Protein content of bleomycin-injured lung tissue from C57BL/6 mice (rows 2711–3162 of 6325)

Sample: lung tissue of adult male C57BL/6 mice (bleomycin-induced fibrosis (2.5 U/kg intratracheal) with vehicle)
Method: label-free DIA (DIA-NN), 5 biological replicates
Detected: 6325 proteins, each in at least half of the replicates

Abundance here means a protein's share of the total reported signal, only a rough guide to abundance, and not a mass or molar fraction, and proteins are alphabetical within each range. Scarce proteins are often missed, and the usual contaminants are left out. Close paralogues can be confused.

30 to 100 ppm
Abraxas2
Acp6
Acsm1
Actn2
Acvrl1
Acy1
Adgrf5
Ag2
Agl
Ago1
Ahnak2
Akr1c13
Alox12
Ampd2
Ankrd13a
Ankrd44
Aox3
Ap1m2
Ap1s1
Ap3s1
Ap4b1
Apobr
Apod
Arhgap18
Arhgap45
Arhgef18
Arhgef6
Arih1
Arpc1a
Art3
Atad3a
Bag5
Bcar1
Bcas2
Bcas3
Bckdha
Bcl2l1
Bcl2l13
Bloc1s3
Bltp3b
Bpnt2
Bsdc1
Camk1
Caskin2
Cbl
Cbx5
Ccdc6
Ccz1
Cd14
Cd163
Cd99
Cdc42bpb
Cdc42bpg
Cdc5l
Cdh11
Celf2
Cers2
Cetn1/Cetn2
Cfhr4
Cfp
Cherp
Chi3l1
Chlsn
Chmp2b
Chordc1
Chp1
Cmbl
Cnpy3
Col6a2
Commd2
Commd7
Cops7a
Coq9
Cox17
Cpeb4
Cpn2
Cpox
Creb1
Csnk1a1
Csnk2a1
Csnk2a2
Cstf1
Dcun1d1
Denr
Dera
Dgat1
Dglucy
Dip2b
Dmd
Dnaja3
Dnaja4
Dnajb1
Dnajb12
Dnajc24
Dnajc5
Dock1
Dock6
Dohh
Dpm3
Dpp7
Dpysl5
Edf1
Efnb1
Egfr
Eif4g3
Elmo1
Elmo2
Eln
Emc7
Eml4
Enoph1
Eny2
Eps8l1
Erg
Ergic1
Ermp1
Evpl
Exoc4
Exosc4
Exosc8
F3
Fam107b
Fam114a1
Fam114a2
Fam162a
Fam177a1
Fam98a
Fas
Fat1
Fcsk
Fip1l1
Fkbp8
Fmnl1
Fn3krp
Fnbp1l
Fnta
Fuom
Galk2
Ganc
Gcat
Gfm1
Gfpt2
Git2
Glipr2
Gm2a
Gmpr2
Gna13
Gnai1
Gng11
Gnpnat1
Golgb1
Golim4
Got1
Gpaa1
Gpd1
Gpx7
Grcc10
Grk5
Gsk3a
Gsta2/Gsta1
Gtf2f1
Gulp1
H1-1
H2-Q10
Hdac1
Hectd1
Hexim1
Hmgb3
Hmgn5
Hmox2
Hnmt
Hp1bp3
Hspbp1
Htatsf1
Hyal2
Ifi211/Ifi205a
Ifit2
Inpp5a
Inpp5k
Ints9
Ipo9
Irf2bp2
Irf3
Irgm2
Isyna1
Itgax
Itgb5
Itgb6
Itpr1
Kidins220
Kif13b
Kif1b
Klkb1
Kpna2
Lamc2
Lamp2
Larp1
Lbh
Ldb3
Ldlr
Lgalsl
Lhpp
Lpin2
Lrch1
Ltn1
Luc7l3
Lzic
Lztfl1
Macroh2a1
Magi3
Map1b
Map1s
Mat2b
Mb
Mcur1
Mecr
Mfap1a/Mfap1b
Mfap2
Mfn1
MGI:2138299
Mgll
Mindy2
Mmab
Mmgt1
Mob2
Mogs
Mospd2
Mpp2
Mpv17
Mrps26
Mrps35
Mrto4
Msh2
Msra
Mt2
Mtarc2
Mtfr1l
Mtnd4
Mtor
Mvd
Myef2
Myo6
Napb/Napa
Naprt
Nbas
Ncbp2
Nck2
Nckap1l
Ndrg3
Ndufa13
Ndufa7
Ndufaf2
Ndufb1
Ndufb9
Ndufv3
Nedd4l
Nhsl2
Nisch
Nop58
Npc1
Nptn
Nt5c3a
Nudcd3
Nudt2
Nudt3
Nup98
Odr4
Ogfr
Osbpl11
P2rx4
Pals1
Parp4
Pbdc1
Pcolce
Pcyt2
Pdcd6
Pdia5
Pex19
Pf4
Pfdn1
Pgam5
Pglyrp1
Phldb2
Piezo1
Pigs
Pigt
Pip4p1
Pkd2
Plbd2
Plxdc2
Pmfbp1
Pnkp
Pno1
Poldip3
Polr2c
Polr3c
Ppid
Ppme1
Ppp1r11
Ppp1r18
Ppp2r1b
Ppp6c
Ppp6r1
Ppwd1
Prcp
Preb
Prkar2b
Prkci
Prkcz
Prkra
Prmt5
Prpf3
Prpf31
Prpf40a
Prxl2a
Psip1
Psme4
Psmg1
Ptpn12
Ptpn13
Ptpn23
Pvr
Pym1
Qsox1
Rab27b
Rab31
Rab3d
Rab5b
Rabgef1
Rabggta
Rai14
Ranbp2
Rasa1
Rbm12
Rbm14
Rbm17
Rbm8a
Rhob
Rhot1
Rimoc1
Ripk1
Rplp1
Rps6ka1
Rrp1b
Rsl1d1
Rsph4a
RtcA
Rufy2
S100a14
Sart1
Sash1
Sash3
Scamp2
Scd1
Scrib
Scrn2
Sdf2
Sec24b
Sel1l
Septin6
Serpina3m
Setd3
Sgce
Shmt1
Shtn1
Sipa1
Skic2
Slc12a4
Slc2a3
Slc9a1
Smad4
Smap
Smarca4
Smarcd2
Smarce1
Smc3
Smchd1
Sms
Snap29
Snrnp40
Snx17
Snx18
Snx27
Snx4
Soat1
Son
Srl
Srm
Srpk1
Srrm2
Srsf11
Stbd1
Steap4
Stim1
Stk10
Stk25
Stk3
Stk38
Sts
Stxbp6
Sult1d1
Sun2
Supt6h
Svil
Syde2
Syk
Taok3
Tdrd7
Timm50
Timm8b
Tmem109
Tmem65
Tomm34
Tomm40
Tpr
Trappc5
Trim47
Triobp
Tspan31
Ttll12
Ubap1
Ube2h
Ube2v2
Ube3c
Ube4a
Ubl3
Ubxn6
Ufd1
Umps
Uprt
Usp19
Vangl1
Vav1
Vcan
Vps26c
Vps36
Wdr26
Wdr4
Wdr77
Wfs1
Wipi2
Ythdf1/Ythdf3/Ythdf2
Zc3h11a
Zc3hav1

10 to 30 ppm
Abcd1
Abracl
Ctsg
Fah
Gcn1
Hddc2
Map4k5
P3h1